# Protein content of human Ishikawa endometrial epithelial cells (PBS control) (1 to 357 of 6799)

Ishikawa cells are a human endometrial adenocarcinoma line widely used as a model of the epithelium lining the uterus. Here the cells were grown in low-serum medium and given PBS for 72 hours as the control arm of a study testing liposomes containing phosphatidylcholine and phosphatidylethanolamine, lipids commonly used as drug-delivery carriers. Whole cells were lysed in RIPA buffer and the soluble proteins were measured.

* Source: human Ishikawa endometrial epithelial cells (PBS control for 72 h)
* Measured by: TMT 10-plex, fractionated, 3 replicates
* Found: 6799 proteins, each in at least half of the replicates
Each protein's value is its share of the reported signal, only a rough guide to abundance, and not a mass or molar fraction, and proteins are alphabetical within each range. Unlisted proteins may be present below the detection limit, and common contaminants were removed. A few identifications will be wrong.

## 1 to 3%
Symbol	Protein id	Description
GAPDH	P04406	Glyceraldehyde-3-phosphate dehydrogenase

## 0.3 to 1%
Gene	Protein id	Name
ANXA1	P04083	Annexin A1
EEF1A1	P68104	Elongation factor 1-alpha 1
EEF2	P13639	Elongation factor 2
ENO1	P06733	Alpha-enolase
FASN	P49327	Fatty acid synthase
H1-2	P16403	Histone H1.2
H1-4	P10412	Histone H1.4
H2BC5	P58876	Histone H2B type 1-D
HMGB1	P09429	High mobility group protein B1
HNRNPM	P52272	Heterogeneous nuclear ribonucleoprotein M
HNRNPU	Q00839	Heterogeneous nuclear ribonucleoprotein U
HSP90AA1	P07900	Heat shock protein HSP 90-alpha
HSP90AB1	P08238	Heat shock protein HSP 90-beta
HSP90B1	P14625	Endoplasmin
HSPA8	P11142	Heat shock cognate 71 kDa protein
MYH9	P35579	Myosin-9
NCL	P19338	Nucleolin
P4HB	P07237	Protein disulfide-isomerase
PGK1	P00558	Phosphoglycerate kinase 1
PKM	P14618	Pyruvate kinase PKM

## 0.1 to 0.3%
Gene name	Accession	Protein name
AARS1	P49588	Alanine--tRNA ligase, cytoplasmic
ACLY	P53396	ATP-citrate synthase
ACTN4	O43707	Alpha-actinin-4
AHCY	P23526	Adenosylhomocysteinase
AHNAK	Q09666	Neuroblast differentiation-associated protein AHNAK
ALDH18A1	P54886	Delta-1-pyrroline-5-carboxylate synthase
ALDOA	P04075	Fructose-bisphosphate aldolase A
ANXA2	P07355	Annexin A2
ANXA5	P08758	Annexin A5
ASS1	P00966	Argininosuccinate synthase
ATP1A1	P05023	Sodium/potassium-transporting ATPase subunit alpha-1
ATP2A2	P16615	Sarcoplasmic/endoplasmic reticulum calcium ATPase 2
ATP5F1A	P25705	ATP synthase F(1) complex subunit alpha, mitochondrial
ATP5F1B	P06576	ATP synthase F(1) complex subunit beta, mitochondrial
BCAP31	P51572	B-cell receptor-associated protein 31
BCLAF1	Q9NYF8	Bcl-2-associated transcription factor 1
CAD	P27708	Multifunctional protein CAD
CALR	P27797	Calreticulin
CAND1	Q86VP6	Cullin-associated NEDD8-dissociated protein 1
CAP1	Q01518	Adenylyl cyclase-associated protein 1
CCT2	P78371	T-complex protein 1 subunit beta
CCT3	P49368	T-complex protein 1 subunit gamma
CCT4	P50991	T-complex protein 1 subunit delta
CCT5	P48643	T-complex protein 1 subunit epsilon
CCT7	Q99832	T-complex protein 1 subunit eta
CFL1	P23528	Cofilin-1
CHD4	Q14839	Chromodomain-helicase-DNA-binding protein 4
CKAP4	Q07065	Cytoskeleton-associated protein 4
CLTC	Q00610	Clathrin heavy chain 1
CTNNA1	P35221	Catenin alpha-1
DDX46	Q7L014	Probable ATP-dependent RNA helicase DDX46
DDX5	P17844	Probable ATP-dependent RNA helicase DDX5
DHX15	O43143	ATP-dependent RNA helicase DHX15
DHX9	Q08211	ATP-dependent RNA helicase A
DSP	P15924	Desmoplakin
DYNC1H1	Q14204	Cytoplasmic dynein 1 heavy chain 1
EEF1D	P29692	Elongation factor 1-delta
EEF1G	P26641	Elongation factor 1-gamma
EIF3A	Q14152	Eukaryotic translation initiation factor 3 subunit A
EIF4A1	P60842	Eukaryotic initiation factor 4A-I
EIF4G1	Q04637	Eukaryotic translation initiation factor 4 gamma 1
EPB41L2	O43491	Band 4.1-like protein 2
EPRS1	P07814	Bifunctional glutamate/proline--tRNA ligase
ESYT1	Q9BSJ8	Extended synaptotagmin-1
EZR	P15311	Ezrin
FLNA	P21333	Filamin-A
GARS1	P41250	Glycine--tRNA ligase
GART	P22102	Trifunctional purine biosynthetic protein adenosine-3
GCN1	Q92616	Stalled ribosome sensor GCN1
GOT2	P00505	Aspartate aminotransferase, mitochondrial
GPI	P06744	Glucose-6-phosphate isomerase
GTF2I	P78347	General transcription factor II-I
H2AC11	P0C0S8	Histone H2A type 1
H3-3A	P84243	Histone H3.3
H4C1	P62805	Histone H4
HADHA	P40939	Trifunctional enzyme subunit alpha, mitochondrial
HMGB2	P26583	High mobility group protein B2
HMGN2	P05204	Non-histone chromosomal protein HMG-17
HNRNPA1	P09651	Heterogeneous nuclear ribonucleoprotein A1
HNRNPA2B1	P22626	Heterogeneous nuclear ribonucleoproteins A2/B1
HNRNPA3	P51991	Heterogeneous nuclear ribonucleoprotein A3
HNRNPC	P07910	Heterogeneous nuclear ribonucleoproteins C1/C2
HNRNPD	Q14103	Heterogeneous nuclear ribonucleoprotein D0
HNRNPK	P61978	Heterogeneous nuclear ribonucleoprotein K
HSPA4	P34932	Heat shock 70 kDa protein 4
HSPA5	P11021	Endoplasmic reticulum chaperone BiP
HSPA9	P38646	Stress-70 protein, mitochondrial
HSPD1	P10809	60 kDa heat shock protein, mitochondrial
HYOU1	Q9Y4L1	Hypoxia up-regulated protein 1
ILF3	Q12906	Interleukin enhancer-binding factor 3
IMMT	Q16891	MICOS complex subunit MIC60
IQGAP1	P46940	Ras GTPase-activating-like protein IQGAP1
KTN1	Q86UP2	Kinectin
LCP1	P13796	Plastin-2
LDHB	P07195	L-lactate dehydrogenase B chain
LMNA	P02545	Prelamin-A/C
LMNB1	P20700	Lamin-B1
LRPPRC	P42704	Leucine-rich PPR motif-containing protein, mitochondrial
MAP4	P27816	Microtubule-associated protein 4
MATR3	P43243	Matrin-3
MCM3	P25205	DNA replication licensing factor MCM3
MCM4	P33991	DNA replication licensing factor MCM4
MKI67	P46013	Proliferation marker protein Ki-67
MSN	P26038	Moesin
MTHFD1	P11586	C-1-tetrahydrofolate synthase, cytoplasmic
MYH10	P35580	Myosin-10
MYH14	Q7Z406	Myosin-14
NME2	P22392	Nucleoside diphosphate kinase B
NONO	Q15233	Non-POU domain-containing octamer-binding protein
NPM1	P06748	Nucleophosmin
NUMA1	Q14980	Nuclear mitotic apparatus protein 1
PA2G4	Q9UQ80	Proliferation-associated protein 2G4
PABPC1	P11940	Polyadenylate-binding protein 1
PARP1	P09874	Poly [ADP-ribose] polymerase 1
PCNA	P12004	Proliferating cell nuclear antigen
PDCD6IP	Q8WUM4	Programmed cell death 6-interacting protein
PDIA3	P30101	Protein disulfide-isomerase A3
PDIA4	P13667	Protein disulfide-isomerase A4
PFN1	P07737	Profilin-1
PGD	P52209	6-phosphogluconate dehydrogenase, decarboxylating
PHB2	Q99623	Prohibitin-2
PHGDH	O43175	D-3-phosphoglycerate dehydrogenase
PPIA	P62937	Peptidyl-prolyl cis-trans isomerase A
PPIB	P23284	Peptidyl-prolyl cis-trans isomerase B
PRDX1	Q06830	Peroxiredoxin-1
PRDX2	P32119	Peroxiredoxin-2
PRKACA	P17612	cAMP-dependent protein kinase catalytic subunit alpha
PRKDC	P78527	DNA-dependent protein kinase catalytic subunit
PTBP1	P26599	Polypyrimidine tract-binding protein 1
RAN	P62826	GTP-binding nuclear protein Ran
RANBP2	P49792	E3 SUMO-protein ligase RanBP2
RBMX	P38159	RNA-binding motif protein, X chromosome
RDX	P35241	Radixin
RPL11	P62913	Large ribosomal subunit protein uL5
RPL13A	P40429	Large ribosomal subunit protein uL13
RPL14	P50914	Large ribosomal subunit protein eL14
RPL26	P61254	Large ribosomal subunit protein uL24
RPL3	P39023	Large ribosomal subunit protein uL3
RPL4	P36578	Large ribosomal subunit protein uL4
RPL5	P46777	Large ribosomal subunit protein uL18
RPL6	Q02878	Large ribosomal subunit protein eL6
RPL7A	P62424	Large ribosomal subunit protein eL8
RPN1	P04843	Dolichyl-diphosphooligosaccharide--protein glycosyltransferase subunit 1
RPS11	P62280	Small ribosomal subunit protein uS17
RPS18	P62269	Small ribosomal subunit protein uS13
RPS19	P39019	Small ribosomal subunit protein eS19
RPS24	P62847	Small ribosomal subunit protein eS24
RPS3	P23396	Small ribosomal subunit protein uS3
RPS3A	P61247	Small ribosomal subunit protein eS1
RPS4X	P62701	Small ribosomal subunit protein eS4, X isoform
RPS7	P62081	Small ribosomal subunit protein eS7
RRBP1	Q9P2E9	Ribosome-binding protein 1
SERPINH1	P50454	Serpin H1
SFPQ	P23246	Splicing factor, proline- and glutamine-rich
SHMT2	P34897	Serine hydroxymethyltransferase, mitochondrial
SLC25A5	P05141	ADP/ATP translocase 2
SLC3A2	P08195	Amino acid transporter heavy chain SLC3A2
SMC1A	Q14683	Structural maintenance of chromosomes protein 1A
SMC2	O95347	Structural maintenance of chromosomes protein 2
SND1	Q7KZF4	Staphylococcal nuclease domain-containing protein 1
SPTAN1	Q13813	Spectrin alpha chain, non-erythrocytic 1
SPTBN1	Q01082	Spectrin beta chain, non-erythrocytic 1
SRRM2	Q9UQ35	Serine/arginine repetitive matrix protein 2
SSB	P05455	Lupus La protein
STIP1	P31948	Stress-induced-phosphoprotein 1
SUPT16H	Q9Y5B9	FACT complex subunit SPT16
SYNCRIP	O60506	Heterogeneous nuclear ribonucleoprotein Q
TALDO1	P37837	Transaldolase
TARS1	P26639	Threonine--tRNA ligase 1, cytoplasmic
TFRC	P02786	Transferrin receptor protein 1
TKT	P29401	Transketolase
TLN1	Q9Y490	Talin-1
TOP1	P11387	DNA topoisomerase 1
TPI1	P60174	Triosephosphate isomerase
TPM4	P67936	Tropomyosin alpha-4 chain
TPR	P12270	Nucleoprotein TPR
TRIM28	Q13263	Transcription intermediary factor 1-beta
TUBA1C	Q9BQE3	Tubulin alpha-1C chain
TUBB	P07437	Tubulin beta chain
UBA1	P22314	Ubiquitin-like modifier-activating enzyme 1
UBE2L3	P68036	Ubiquitin-conjugating enzyme E2 L3
UBTF	P17480	Nucleolar transcription factor 1
VCL	P18206	Vinculin
VCP	P55072	Transitional endoplasmic reticulum ATPase
WDR1	O75083	WD repeat-containing protein 1
XRCC5	P13010	X-ray repair cross-complementing protein 5
XRCC6	P12956	X-ray repair cross-complementing protein 6
YWHAE	P62258	14-3-3 protein epsilon
YWHAZ	P63104	14-3-3 protein zeta/delta

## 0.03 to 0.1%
Gene name	Protein id	Description
ACAT2	Q9BWD1	Acetyl-CoA acetyltransferase, cytosolic
ACO2	Q99798	Aconitate hydratase, mitochondrial
ACTN1	P12814	Alpha-actinin-1
ACTR2	P61160	Actin-related protein 2
ADAR	P55265	Double-stranded RNA-specific adenosine deaminase
ANP32A	P39687	Acidic leucine-rich nuclear phosphoprotein 32 family member A
ANXA6	P08133	Annexin A6
ASNS	P08243	Asparagine synthetase [glutamine-hydrolyzing]
ATAD3A	Q9NVI7	ATPase family AAA domain-containing protein 3A
ATP5IF1	Q9UII2	ATPase inhibitor, mitochondrial
BAZ1B	Q9UIG0	Tyrosine-protein kinase BAZ1B
CACYBP	Q9HB71	Calcyclin-binding protein
CANX	P27824	Calnexin
CAPZB	P47756	F-actin-capping protein subunit beta
CBR1	P16152	Carbonyl reductase [NADPH] 1
CCT6A	P40227	T-complex protein 1 subunit zeta
CCT8	P50990	T-complex protein 1 subunit theta
CDC37	Q16543	Hsp90 co-chaperone Cdc37
CDC5L	Q99459	Cell division cycle 5-like protein
CERT1	Q9Y5P4	Ceramide transfer protein
CKAP5	Q14008	Cytoskeleton-associated protein 5
COPA	P53621	Coatomer subunit alpha
CS	O75390	Citrate synthase, mitochondrial
CTTN	Q14247	Src substrate cortactin
DARS1	P14868	Aspartate--tRNA ligase, cytoplasmic
DDB1	Q16531	DNA damage-binding protein 1
DDX21	Q9NR30	Nucleolar RNA helicase 2
DDX23	Q9BUQ8	Probable ATP-dependent RNA helicase DDX23
DDX39B	Q13838	Spliceosome RNA helicase DDX39B
DEK	P35659	Protein DEK
DNMT1	P26358	DNA (cytosine-5)-methyltransferase 1
ECHS1	P30084	Enoyl-CoA hydratase, mitochondrial
EEA1	Q15075	Early endosome antigen 1
EIF2S3	P41091	Eukaryotic translation initiation factor 2 subunit 3
EIF3CL	B5ME19	Eukaryotic translation initiation factor 3 subunit C-like protein
EIF3G	O75821	Eukaryotic translation initiation factor 3 subunit G
EIF4B	P23588	Eukaryotic translation initiation factor 4B
ESPN	B1AK53	Espin
FH	P07954	Fumarate hydratase, mitochondrial
FKBP3	Q00688	Peptidyl-prolyl cis-trans isomerase FKBP3
FKBP4	Q02790	Peptidyl-prolyl cis-trans isomerase FKBP4
FLNB	O75369	Filamin-B
G6PD	P11413	Glucose-6-phosphate 1-dehydrogenase
GANAB	Q14697	Neutral alpha-glucosidase AB
GDI2	P50395	Rab GDP dissociation inhibitor beta
GFPT1	Q06210	Glutamine--fructose-6-phosphate aminotransferase [isomerizing] 1
GMPS	P49915	GMP synthase [glutamine-hydrolyzing]
GOT1	P17174	Aspartate aminotransferase, cytoplasmic
GSTP1	P09211	Glutathione S-transferase P
H1-10	Q92522	Histone H1.10
HADH	Q16836	Hydroxyacyl-coenzyme A dehydrogenase, mitochondrial
HADHB	P55084	Trifunctional enzyme subunit beta, mitochondrial
HDLBP	Q00341	Vigilin
HMGB3	O15347	High mobility group protein B3
HNRNPDL	O14979	Heterogeneous nuclear ribonucleoprotein D-like
HNRNPH1	P31943	Heterogeneous nuclear ribonucleoprotein H
HNRNPUL1	Q9BUJ2	Heterogeneous nuclear ribonucleoprotein U-like protein 1
HNRNPUL2	Q1KMD3	Heterogeneous nuclear ribonucleoprotein U-like protein 2
HP1BP3	Q5SSJ5	Heterochromatin protein 1-binding protein 3
HSD17B4	P51659	Peroxisomal multifunctional enzyme type 2
HSPA1A	P0DMV8	Heat shock 70 kDa protein 1A
HSPA4L	O95757	Heat shock 70 kDa protein 4L
HUWE1	Q7Z6Z7	E3 ubiquitin-protein ligase HUWE1
IARS1	P41252	Isoleucine--tRNA ligase, cytoplasmic
IDH1	O75874	Isocitrate dehydrogenase [NADP] cytoplasmic
IDH2	P48735	Isocitrate dehydrogenase [NADP], mitochondrial
IPO5	O00410	Importin-5
KHDRBS1	Q07666	KH domain-containing, RNA-binding, signal transduction-associated protein 1
KIF5B	P33176	Kinesin-1 heavy chain
KPNB1	Q14974	Importin subunit beta-1
LDHA	P00338	L-lactate dehydrogenase A chain
LIMA1	Q9UHB6	LIM domain and actin-binding protein 1
LMNB2	Q03252	Lamin-B2
LONP1	P36776	Lon protease homolog, mitochondrial
LRRC59	Q96AG4	Leucine-rich repeat-containing protein 59
MCM2	P49736	DNA replication licensing factor MCM2
MCM5	P33992	DNA replication licensing factor MCM5
MCM6	Q14566	DNA replication licensing factor MCM6
MCM7	P33993	DNA replication licensing factor MCM7
MDH1	P40925	Malate dehydrogenase, cytoplasmic
MDH2	P40926	Malate dehydrogenase, mitochondrial
MYL12B	O14950	Myosin regulatory light chain 12B
NAP1L4	Q99733	Nucleosome assembly protein 1-like 4
NARS1	O43776	Asparagine--tRNA ligase, cytoplasmic
NASP	P49321	Nuclear autoantigenic sperm protein
NNT	Q13423	NAD(P) transhydrogenase, mitochondrial
NOLC1	Q14978	Nucleolar and coiled-body phosphoprotein 1
NPEPPS	P55786	Puromycin-sensitive aminopeptidase
NUDC	Q9Y266	Nuclear migration protein nudC
OLA1	Q9NTK5	Obg-like ATPase 1
PAICS	P22234	Bifunctional phosphoribosylaminoimidazole carboxylase/phosphoribosylaminoimidazole succinocarboxamide synthetase
PCBP1	Q15365	Poly(rC)-binding protein 1
PDIA6	Q15084	Protein disulfide-isomerase A6
PGAM1	P18669	Phosphoglycerate mutase 1
PLEC	Q15149	Plectin
PPM1G	O15355	Protein phosphatase 1G
PPP2R1A	P30153	Serine/threonine-protein phosphatase 2A 65 kDa regulatory subunit A alpha isoform
PRDX6	P30041	Peroxiredoxin-6
PRKCSH	P14314	Glucosidase 2 subunit beta
PRPF8	Q6P2Q9	Pre-mRNA-processing-splicing factor 8
PSAT1	Q9Y617	Phosphoserine aminotransferase
PSIP1	O75475	PC4 and SFRS1-interacting protein
PSMA3	P25788	Proteasome subunit alpha type-3
PSMC1	P62191	26S proteasome regulatory subunit 4
PSMC3	P17980	26S proteasome regulatory subunit 6A
PSMD1	Q99460	26S proteasome non-ATPase regulatory subunit 1
PSMD2	Q13200	26S proteasome non-ATPase regulatory subunit 2
PSPC1	Q8WXF1	Paraspeckle component 1
PYGL	P06737	Glycogen phosphorylase, liver form
QARS1	P47897	Glutamine--tRNA ligase
RAB1A	P62820	Ras-related protein Rab-1A
RANBP1	P43487	Ran-specific GTPase-activating protein
RARS1	P54136	Arginine--tRNA ligase, cytoplasmic
RCC2	Q9P258	Protein RCC2
RPL10A	P62906	Large ribosomal subunit protein uL1
RPL12	P30050	Large ribosomal subunit protein uL11
RPL13	P26373	Large ribosomal subunit protein eL13
RPL17	P18621	Large ribosomal subunit protein uL22
RPL21	P46778	Large ribosomal subunit protein eL21
RPL23A	P62750	Large ribosomal subunit protein uL23
RPL24	P83731	Large ribosomal subunit protein eL24
RPL27	P61353	Large ribosomal subunit protein eL27
RPL28	P46779	Large ribosomal subunit protein eL28
RPL35A	P18077	Large ribosomal subunit protein eL33
RPL7	P18124	Large ribosomal subunit protein uL30
RPL8	P62917	Large ribosomal subunit protein uL2
RPLP0	P05388	Large ribosomal subunit protein uL10
RPS13	P62277	Small ribosomal subunit protein uS15
RPS15A	P62244	Small ribosomal subunit protein uS8
RPS16	P62249	Small ribosomal subunit protein uS9
RPS2	P15880	Small ribosomal subunit protein uS5
RPS25	P62851	Small ribosomal subunit protein eS25
RPS6	P62753	Small ribosomal subunit protein eS6
RPS8	P62241	Small ribosomal subunit protein eS8
RPS9	P46781	Small ribosomal subunit protein uS4
RRM1	P23921	Ribonucleoside-diphosphate reductase large subunit
RSL1D1	O76021	Ribosomal L1 domain-containing protein 1
SAFB2	Q14151	Scaffold attachment factor B2
SART3	Q15020	Spliceosome associated factor 3, U4/U6 recycling protein
SERBP1	Q8NC51	SERPINE1 mRNA-binding protein 1
SET	Q01105	Protein SET
SF3B1	O75533	Splicing factor 3B subunit 1
SF3B2	Q13435	Splicing factor 3B subunit 2
SF3B3	Q15393	Splicing factor 3B subunit 3
SLC25A3	Q00325	Solute carrier family 25 member 3
SMARCA5	O60264	SWI/SNF-related matrix-associated actin-dependent regulator of chromatin subfamily A member 5
SMARCC2	Q8TAQ2	SWI/SNF complex subunit SMARCC2
SMC3	Q9UQE7	Structural maintenance of chromosomes protein 3
SMC4	Q9NTJ3	Structural maintenance of chromosomes protein 4
SNRNP200	O75643	U5 small nuclear ribonucleoprotein 200 kDa helicase
SNRNP70	P08621	U1 small nuclear ribonucleoprotein 70 kDa
SSRP1	Q08945	FACT complex subunit SSRP1
STMN1	P16949	Stathmin
TAF15	Q92804	TATA-binding protein-associated factor 2N
TCP1	P17987	T-complex protein 1 subunit alpha
THRAP3	Q9Y2W1	Thyroid hormone receptor-associated protein 3
TMPO	P42166	Lamina-associated polypeptide 2, isoform alpha
TOP2A	P11388	DNA topoisomerase 2-alpha
TUBB6	Q9BUF5	Tubulin beta-6 chain
TUFM	P49411	Elongation factor Tu, mitochondrial
UBR4	Q5T4S7	E3 ubiquitin-protein ligase UBR4
VARS1	P26640	Valine--tRNA ligase
VDAC1	P21796	Non-selective voltage-gated ion channel VDAC1
VDAC2	P45880	Non-selective voltage-gated ion channel VDAC2
YARS1	P54577	Tyrosine--tRNA ligase, cytoplasmic
YWHAG	P61981	14-3-3 protein gamma
YWHAQ	P27348	14-3-3 protein theta

Values are each protein's share of the total measured protein intensity, not absolute amounts. Glycolytic enzymes (GAPDH, PKM, ENO1, PGK1, ALDOA), translation elongation factors and the HSP90 and HSP70 chaperones rank near the top, as expected for a fast-growing cultured cell line. The endoplasmic reticulum chaperones endoplasmin, BiP and several protein disulfide-isomerases are also prominent, consistent with a secretory epithelial cell. Fatty acid synthase ranks high as well, a feature of many carcinoma-derived lines.